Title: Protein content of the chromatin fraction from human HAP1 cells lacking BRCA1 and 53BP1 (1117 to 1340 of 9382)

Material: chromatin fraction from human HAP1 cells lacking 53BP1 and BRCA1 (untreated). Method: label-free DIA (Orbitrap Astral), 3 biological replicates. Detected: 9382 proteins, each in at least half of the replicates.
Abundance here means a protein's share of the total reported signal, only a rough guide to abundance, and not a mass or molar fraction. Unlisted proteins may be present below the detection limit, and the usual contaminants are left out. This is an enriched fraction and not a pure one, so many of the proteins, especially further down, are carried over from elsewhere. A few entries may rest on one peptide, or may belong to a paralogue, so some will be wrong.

PAFAH1B1 (Platelet-activating factor acetylhydrolase IB subunit beta): 0.015%, known location: cytoplasm and cytoskeleton; LRRK1 (Leucine-rich repeat serine/threonine-protein kinase 1): 0.015%, known location: cytoplasm and cell membrane; LSM14A (Protein LSM14 homolog A): 0.015%, known location: cytoplasm and p-body; G3BP2 (Ras GTPase-activating protein-binding protein 2): 0.015%, known location: cytoplasm and stress granule; ACOT7 (Cytosolic acyl coenzyme A thioester hydrolase): 0.015%, known location: cytoplasm and cytosol; CPSF1 (Cleavage and polyadenylation specificity factor subunit 1): 0.015%, known location: nucleus and nucleoplasm; ALDH1A2/ALDH1B1/ALDH1A3 (Retinal dehydrogenase 2): 0.015%, known location: cytoplasm; DNMT1 (DNA (cytosine-5)-methyltransferase 1): 0.015%, known location: nucleus; NUP210 (Nuclear pore membrane glycoprotein 210): 0.015%, known location: nucleus and nuclear pore complex; SMARCA1 (SWI/SNF-related matrix-associated actin-dependent regulator of chromatin subfamily A member 1): 0.015%, known location: nucleus and chromosome; IGF2BP2 (Insulin-like growth factor 2 mRNA-binding protein 2): 0.015%, known location: nucleus and cytoplasm; EIF3H (Eukaryotic translation initiation factor 3 subunit H): 0.015%, known location: cytoplasm; LIMA1 (LIM domain and actin-binding protein 1): 0.015%, known location: cytoplasm and cell junction; DDX6 (Probable ATP-dependent RNA helicase DDX6): 0.015%, known location: cytoplasm and p-body; COPS8 (COP9 signalosome complex subunit 8): 0.015%, known location: cytoplasm and nucleus.
CD99 (CD99 antigen): 0.015%, known location: membrane; NUP98 (Nuclear pore complex protein Nup98-Nup96): 0.015%, known location: nucleus and nuclear pore complex; HM13 (Signal peptide peptidase): 0.015%, known location: endoplasmic reticulum and membrane; ATP6V1E1 (V-type proton ATPase subunit E 1): 0.015%, known location: apical cell membrane and cytoplasmic vesicle; TSPAN3 (Tetraspanin-3): 0.015%, known location: membrane; F11R (Junctional adhesion molecule A): 0.015%, known location: cell junction and tight junction; TNPO3 (Transportin-3): 0.015%, known location: nucleus and cytoplasm; DNAJC7 (DnaJ homolog subfamily C member 7): 0.015%, known location: cytoplasm and nucleus; SRRM2 (Serine/arginine repetitive matrix protein 2): 0.015%, known location: nucleus; ZC3H11A (Zinc finger CCCH domain-containing protein 11A): 0.015%, known location: nucleus; HNRNPH2 (Heterogeneous nuclear ribonucleoprotein H2): 0.015%, known location: nucleus and nucleoplasm; AP2A1 (AP-2 complex subunit alpha-1): 0.015%, known location: cell membrane and membrane; MRTO4 (mRNA turnover protein 4 homolog): 0.015%, known location: nucleus and nucleolus; MTAP (S-methyl-5'-thioadenosine phosphorylase): 0.015%, known location: cytoplasm and nucleus; SUMO1 (Small ubiquitin-related modifier 1): 0.015%, known location: nucleus and cytoplasm.
TEX264 (Testis-expressed protein 264): 0.015%, known location: endoplasmic reticulum and cytoplasmic vesicle; SUB1 (Activated RNA polymerase II transcriptional coactivator p15): 0.015%, known location: nucleus; LYPLA1 (Acyl-protein thioesterase 1): 0.015%, known location: cytoplasm and cell membrane; UGDH (UDP-glucose 6-dehydrogenase): 0.015%; PRIM2 (DNA primase large subunit): 0.015%; SMARCB1 (SWI/SNF-related matrix-associated actin-dependent regulator of chromatin subfamily B member 1): 0.015%, known location: nucleus; GFM1 (Elongation factor G, mitochondrial): 0.015%, known location: mitochondrion; SMC4 (Structural maintenance of chromosomes protein 4): 0.015%, known location: nucleus and cytoplasm; UQCRFS1 (Cytochrome b-c1 complex subunit Rieske, mitochondrial): 0.015%, known location: mitochondrion; GABARAPL2 (Gamma-aminobutyric acid receptor-associated protein-like 2): 0.015%, known location: cytoplasmic vesicle and autophagosome; M6PR (Cation-dependent mannose-6-phosphate receptor): 0.015%, known location: lysosome; SNW1 (SNW domain-containing protein 1): 0.015%, known location: nucleus; RAB5C (Ras-related protein Rab-5C): 0.015%, known location: cell membrane and early endosome membrane; NMT2/NMT1 (Glycylpeptide N-tetradecanoyltransferase 2): 0.015%, known location: cytoplasm and membrane; RBM22 (Pre-mRNA-splicing factor RBM22): 0.015%, known location: nucleus and cytoplasm.
SEC31A (Protein transport protein Sec31A): 0.015%, known location: cytoplasm and cytoplasmic vesicle; CNP (2',3'-cyclic-nucleotide 3'-phosphodiesterase): 0.015%, known location: membrane and melanosome; PHYKPL (5-phosphohydroxy-L-lysine phospho-lyase): 0.015%, known location: mitochondrion; EPPK1/PLEC (Epiplakin): 0.015%, known location: cytoplasm and cytoskeleton; NAA50 (N-alpha-acetyltransferase 50): 0.015%, known location: cytoplasm and nucleus; TYW5 (tRNA wybutosine-synthesizing protein 5): 0.015%; TXNDC12 (Thioredoxin domain-containing protein 12): 0.015%, known location: endoplasmic reticulum; MAT2B (Methionine adenosyltransferase 2 subunit beta): 0.015%; RIF1 (Telomere-associated protein RIF1): 0.015%, known location: nucleus and chromosome; POP1 (Ribonucleases P/MRP protein subunit POP1): 0.015%, known location: nucleus and nucleolus; TOMM34 (Mitochondrial import receptor subunit TOM34): 0.015%, known location: cytoplasm and mitochondrion; DHFR (Dihydrofolate reductase): 0.015%, known location: mitochondrion and cytoplasm; NAE1 (NEDD8-activating enzyme E1 regulatory subunit): 0.015%, known location: cell membrane; HIBADH (3-hydroxyisobutyrate dehydrogenase, mitochondrial): 0.015%, known location: mitochondrion; OXCT1 (Succinyl-CoA:3-ketoacid coenzyme A transferase 1, mitochondrial): 0.015%, known location: mitochondrion.
INO80 (Chromatin-remodeling ATPase INO80): 0.015%, known location: cytoplasm and nucleus; ADRM1 (Proteasomal ubiquitin receptor ADRM1): 0.015%, known location: cytoplasm and nucleus; CKAP5 (Cytoskeleton-associated protein 5): 0.015%, known location: cytoplasm and cytoskeleton; FDPS (Farnesyl pyrophosphate synthase): 0.015%, known location: cytoplasm; GRB2 (Growth factor receptor-bound protein 2): 0.015%, known location: nucleus and cytoplasm; RPF2 (Ribosome production factor 2 homolog): 0.014%, known location: nucleus and nucleolus; GSS (Glutathione synthetase): 0.014%; RAB11B (Ras-related protein Rab-11B): 0.014%, known location: recycling endosome membrane and cytoplasmic vesicle; MRPS31 (Small ribosomal subunit protein mS31): 0.014%, known location: mitochondrion; HTATSF1 (17S U2 SnRNP complex component HTATSF1): 0.014%, known location: nucleus and chromosome; DDRGK1 (DDRGK domain-containing protein 1): 0.014%, known location: endoplasmic reticulum; PLBD2 (Putative phospholipase B-like 2): 0.014%, known location: lysosome; PCLAF (PCNA-associated factor): 0.014%, known location: nucleus and cytoplasm; TMEM165 (Putative divalent cation/proton antiporter TMEM165): 0.014%, known location: Golgi; RAE1 (mRNA export factor RAE1): 0.014%, known location: cytoplasm and nucleus.
CUL4A/CUL4B (Cullin-4A): 0.014%; PSAP (Prosaposin): 0.014%, known location: lysosome and secreted; POLR2I (DNA-directed RNA polymerase II subunit RPB9): 0.014%, known location: nucleus and nucleolus; NAXE (NAD(P)H-hydrate epimerase): 0.014%, known location: mitochondrion and secreted; NDUFAF4 (NADH dehydrogenase [ubiquinone] 1 alpha subcomplex assembly factor 4): 0.014%, known location: mitochondrion and membrane; EPB41L3 (Band 4.1-like protein 3): 0.014%, known location: cytoplasm and cytoskeleton; DR1 (Protein Dr1): 0.014%, known location: nucleus; KGD4 (Alpha-ketoglutarate dehydrogenase component 4): 0.014%, known location: mitochondrion; KTN1 (Kinectin): 0.014%, known location: endoplasmic reticulum; CBR3/CBR1 (Carbonyl reductase [NADPH] 3): 0.014%, known location: cytoplasm; PGM2 (Phosphopentomutase): 0.014%, known location: cytoplasm and cytosol; SLC25A4/SLC25A6 (ADP/ATP translocase 1): 0.014%, known location: mitochondrion and membrane; SMC2 (Structural maintenance of chromosomes protein 2): 0.014%, known location: nucleus and cytoplasm; ARPC2 (Actin-related protein 2/3 complex subunit 2): 0.014%, known location: cytoplasm and cytoskeleton; NMT1 (Glycylpeptide N-tetradecanoyltransferase 1): 0.014%, known location: cytoplasm and cytosol.
PAIP1 (Polyadenylate-binding protein-interacting protein 1): 0.014%, known location: cytoplasm; SERPINB9 (Serpin B9): 0.014%, known location: cytoplasm; PNO1 (RNA-binding protein PNO1): 0.014%, known location: nucleus and nucleolus; COPS6 (COP9 signalosome complex subunit 6): 0.014%, known location: nucleus and cytoplasm; NQO1 (NAD(P)H dehydrogenase [quinone] 1): 0.014%, known location: cytoplasm and cytosol; BTF3 (Transcription factor BTF3): 0.014%, known location: cytoplasm and nucleus; SUCLG2 (Succinate--CoA ligase [GDP-forming] subunit beta, mitochondrial): 0.014%, known location: mitochondrion; UBE2T (Ubiquitin-conjugating enzyme E2 T): 0.014%, known location: nucleus; CTNNBL1 (Beta-catenin-like protein 1): 0.014%, known location: nucleus and cytoplasm; PYGB (Glycogen phosphorylase, brain form): 0.014%; MTCH2 (Mitochondrial carrier homolog 2): 0.014%, known location: mitochondrion; UTP14A (U3 small nucleolar RNA-associated protein 14 homolog A): 0.014%, known location: nucleus and nucleolus; PCYOX1 (Prenylcysteine oxidase 1): 0.014%, known location: lysosome; ARMT1 (Damage-control phosphatase ARMT1): 0.014%; EXOSC6 (Exosome complex component MTR3): 0.014%, known location: cytoplasm and nucleus.
SLC7A5 (Large neutral amino acids transporter small subunit 1): 0.014%, known location: apical cell membrane and cell membrane; UPF1 (Regulator of nonsense transcripts 1): 0.014%, known location: cytoplasm and p-body; DNASE2 (Deoxyribonuclease-2-alpha): 0.014%, known location: lysosome; NRDC (Nardilysin): 0.014%, known location: mitochondrion and cell projection; DNM1L (Dynamin-1-like protein): 0.014%, known location: cytoplasm and cytosol; MYO10 (Unconventional myosin-X): 0.014%, known location: cytoplasm and cytosol; ATP6AP1 (V-type proton ATPase subunit S1): 0.014%, known location: endoplasmic reticulum and cytoplasmic vesicle; CORO1B (Coronin-1B): 0.014%, known location: cytoplasm and cytoskeleton; POR (NADPH--cytochrome P450 reductase): 0.014%, known location: endoplasmic reticulum; MIX23 (Protein MIX23): 0.014%; THOP1 (Thimet oligopeptidase): 0.014%, known location: cytoplasm; VMA21 (Vacuolar ATPase assembly integral membrane protein VMA21): 0.014%, known location: endoplasmic reticulum and cytoplasmic vesicle; AKR7A2 (Aflatoxin B1 aldehyde reductase member 2): 0.014%, known location: mitochondrion and Golgi; PDAP1 (28 kDa heat- and acid-stable phosphoprotein): 0.014%; FADS2 (Acyl-CoA 6-desaturase): 0.014%, known location: endoplasmic reticulum.
ALDH7A1 (Alpha-aminoadipic semialdehyde dehydrogenase): 0.014%, known location: cytoplasm and cytosol; STAU1 (Double-stranded RNA-binding protein Staufen homolog 1): 0.014%, known location: cytoplasm and rough endoplasmic reticulum; LAMTOR3 (Ragulator complex protein LAMTOR3): 0.014%, known location: late endosome membrane; TSPO (Translocator protein): 0.014%, known location: mitochondrion; CFL2 (Cofilin-2): 0.014%, known location: nucleus and cytoplasm; KIF5B (Kinesin-1 heavy chain): 0.014%, known location: cytoplasm and cytoskeleton; NHERF1 (Na(+)/H(+) exchange regulatory cofactor NHE-RF1): 0.014%, known location: cytoplasm and apical cell membrane; GCN1 (Stalled ribosome sensor GCN1): 0.014%, known location: cytoplasm; MRPS34 (Small ribosomal subunit protein mS34): 0.014%, known location: mitochondrion; FKBP8 (Peptidyl-prolyl cis-trans isomerase FKBP8): 0.014%, known location: mitochondrion; PPIH (Peptidyl-prolyl cis-trans isomerase H): 0.014%, known location: nucleus and cytoplasm; XPO5 (Exportin-5): 0.014%, known location: nucleus and cytoplasm; JPT2 (Jupiter microtubule associated homolog 2): 0.014%, known location: cytoplasm and nucleus; ZNF280C (Zinc finger protein 280C): 0.014%, known location: nucleus; NCBP1 (Nuclear cap-binding protein subunit 1): 0.014%, known location: nucleus and cytoplasm.
SH3GL1 (Endophilin-A2): 0.014%, known location: cytoplasm and early endosome membrane; ZFR (Zinc finger RNA-binding protein): 0.014%, known location: nucleus and cytoplasm; SNRPC (U1 small nuclear ribonucleoprotein C): 0.014%, known location: nucleus; LIN7C (Protein lin-7 homolog C): 0.014%, known location: cell membrane and basolateral cell membrane; RTL8C (Retrotransposon Gag-like protein 8C): 0.014%; TPX2 (Targeting protein for Xklp2): 0.014%, known location: nucleus and cytoplasm; EIF3D (Eukaryotic translation initiation factor 3 subunit D): 0.014%, known location: cytoplasm; CHTOP (Chromatin target of PRMT1 protein): 0.014%, known location: nucleus and nucleolus; COTL1 (Coactosin-like protein): 0.014%, known location: cytoplasm and cytoskeleton; LIN7A/LIN7B/LIN7C (Protein lin-7 homolog A): 0.014%, known location: cell membrane and basolateral cell membrane; FN3K (Fructosamine-3-kinase): 0.014%; POLR1C (DNA-directed RNA polymerases I and III subunit RPAC1): 0.013%, known location: nucleus and nucleolus; FMC1/LUC7L/LUC7L2 (Protein FMC1 homolog): 0.013%, known location: mitochondrion; AGL (Glycogen debranching enzyme): 0.013%, known location: cytoplasm; DIABLO (Diablo IAP-binding mitochondrial protein): 0.013%, known location: mitochondrion and cytoplasm.
CISD2 (CDGSH iron-sulfur domain-containing protein 2): 0.013%, known location: endoplasmic reticulum and mitochondrion; GTF2F2 (General transcription factor IIF subunit 2): 0.013%, known location: nucleus; PREB (Guanine nucleotide-exchange factor SEC12): 0.013%, known location: endoplasmic reticulum and nucleus; KIF2A/KIF2C (Kinesin-like protein KIF2A): 0.013%, known location: cytoplasm and cytoskeleton; ERH (Enhancer of rudimentary homolog): 0.013%, known location: nucleus; PODXL (Podocalyxin): 0.013%, known location: apical cell membrane and cell projection; CPSF6 (Cleavage and polyadenylation specificity factor subunit 6): 0.013%, known location: nucleus and nucleoplasm; FAM50A (Protein FAM50A): 0.013%, known location: nucleus; DNM2 (Dynamin-2): 0.013%, known location: cytoplasm and cytoskeleton; LGALS1 (Galectin-1): 0.013%, known location: secreted and extracellular space; ACTL6B/ACTL6A (Actin-like protein 6B): 0.013%, known location: nucleus; QARS1 (Glutamine--tRNA ligase): 0.013%, known location: cytoplasm and cytosol; SEC22B (Vesicle-trafficking protein SEC22b): 0.013%, known location: endoplasmic reticulum and Golgi; VBP1 (Prefoldin subunit 3): 0.013%, known location: cytoplasm and nucleus; AIMP2 (Aminoacyl tRNA synthase complex-interacting multifunctional protein 2): 0.013%, known location: cytoplasm and cytosol.
PES1 (Pescadillo homolog): 0.013%, known location: nucleus and nucleolus; PSMG2 (Proteasome assembly chaperone 2): 0.013%, known location: nucleus; TMEM205 (Transmembrane protein 205): 0.013%, known location: membrane; CHMP4A (Charged multivesicular body protein 4a): 0.013%, known location: cytoplasmic vesicle membrane and late endosome membrane; DDX47 (Probable ATP-dependent RNA helicase DDX47): 0.013%, known location: nucleus and nucleolus; CTNNA1 (Catenin alpha-1): 0.013%, known location: cytoplasm and cytoskeleton; UBE2V2 (Ubiquitin-conjugating enzyme E2 variant 2): 0.013%; ERLIN1/ERLIN2 (Erlin-1): 0.013%, known location: endoplasmic reticulum; PRKAR2A (cAMP-dependent protein kinase type II-alpha regulatory subunit): 0.013%, known location: cytoplasm and cell membrane; ACO1 (Cytoplasmic aconitate hydratase): 0.013%, known location: cytoplasm and cytosol; CENPF (Centromere protein F): 0.013%, known location: cytoplasm and perinuclear region; PAXBP1 (PAX3- and PAX7-binding protein 1): 0.013%, known location: nucleus; GGH (Gamma-glutamyl hydrolase): 0.013%, known location: secreted and extracellular space; MRI1 (Methylthioribose-1-phosphate isomerase): 0.013%, known location: nucleus and cytoplasm; CMPK1 (UMP-CMP kinase): 0.013%, known location: nucleus and cytoplasm.
SEH1L (Nucleoporin SEH1): 0.013%, known location: chromosome and centromere; LSM1 (U6 snRNA-associated Sm-like protein LSm1): 0.013%, known location: cytoplasm and p-body; ACADSB (Short/branched chain specific acyl-CoA dehydrogenase, mitochondrial): 0.013%, known location: mitochondrion; TBL3 (Transducin beta-like protein 3): 0.013%, known location: nucleus and nucleolus; RBM10 (RNA-binding protein 10): 0.013%, known location: nucleus; NAPA (Alpha-soluble NSF attachment protein): 0.013%, known location: cell membrane; COX6B1 (Cytochrome c oxidase subunit 6B1): 0.013%, known location: mitochondrion; TMCO1 (Calcium load-activated calcium channel): 0.013%, known location: endoplasmic reticulum and Golgi; TTC1 (Tetratricopeptide repeat protein 1): 0.013%; POLR2K (DNA-directed RNA polymerases I, II, and III subunit RPABC4): 0.013%, known location: nucleus and nucleolus; CYFIP1/CYFIP2 (Cytoplasmic FMR1-interacting protein 1): 0.013%, known location: cytoplasm and perinuclear region; TBCD (Tubulin-specific chaperone D): 0.013%, known location: cell junction and tight junction; NOL7 (U3 small nucleolar RNA-associated protein NOL7): 0.013%, known location: nucleus and nucleolus; LAS1L (Ribosomal biogenesis protein LAS1L): 0.013%, known location: nucleus and nucleolus; RECQL (ATP-dependent DNA helicase Q1): 0.013%, known location: nucleus.
YTHDF3/YTHDF1/YTHDF2 (YTH domain-containing family protein 3): 0.013%, known location: cytoplasm and cytosol; SRP68 (Signal recognition particle subunit SRP68): 0.013%, known location: cytoplasm and nucleus; UMPS (Uridine 5'-monophosphate synthase): 0.013%; SBDS (Ribosome maturation protein SBDS): 0.013%, known location: cytoplasm and nucleus; AHNAK (Neuroblast differentiation-associated protein AHNAK): 0.013%, known location: nucleus; CPSF3 (Cleavage and polyadenylation specificity factor subunit 3): 0.013%, known location: nucleus; LANCL1 (Glutathione S-transferase LANCL1): 0.013%, known location: cytoplasm and cell membrane; PIN1 (Peptidyl-prolyl cis-trans isomerase NIMA-interacting 1): 0.013%, known location: nucleus and cytoplasm; TRAPPC3 (Trafficking protein particle complex subunit 3): 0.013%, known location: Golgi and endoplasmic reticulum; POLDIP3 (Polymerase delta-interacting protein 3): 0.013%, known location: nucleus and cytoplasm; STT3B (Dolichyl-diphosphooligosaccharide--protein glycosyltransferase subunit STT3B): 0.013%, known location: endoplasmic reticulum; RRP12 (RRP12-like protein): 0.013%, known location: nucleus and nucleolus; GPS1 (COP9 signalosome complex subunit 1): 0.013%, known location: cytoplasm and nucleus; CTSZ (Cathepsin Z): 0.013%, known location: lysosome; ESYT1 (Extended synaptotagmin-1): 0.013%, known location: endoplasmic reticulum and cell membrane.
LRRC47 (Leucine-rich repeat-containing protein 47): 0.013%; ADSS2 (Adenylosuccinate synthetase isozyme 2): 0.013%, known location: cytoplasm and mitochondrion; CIRBP (Cold-inducible RNA-binding protein): 0.013%, known location: nucleus and nucleoplasm; SNX12 (Sorting nexin-12): 0.013%, known location: membrane; AKR1A1 (Aldo-keto reductase family 1 member A1): 0.013%, known location: cytoplasm and cytosol; HSPBP1 (Hsp70-binding protein 1): 0.013%; PUM3 (Pumilio homolog 3): 0.013%, known location: nucleus and nucleolus; HDAC2 (Histone deacetylase 2): 0.013%, known location: nucleus and cytoplasm; CRKL (Crk-like protein): 0.013%; CCDC12 (Coiled-coil domain-containing protein 12): 0.013%; PRPF31 (U4/U6 small nuclear ribonucleoprotein Prp31): 0.013%, known location: nucleus and cajal body; PTRH2 (Peptidyl-tRNA hydrolase 2, mitochondrial): 0.013%, known location: mitochondrion; ACOX1 (Peroxisomal acyl-coenzyme A oxidase 1): 0.013%, known location: peroxisome; POLR2E (DNA-directed RNA polymerases I, II, and III subunit RPABC1): 0.013%, known location: nucleus and nucleolus.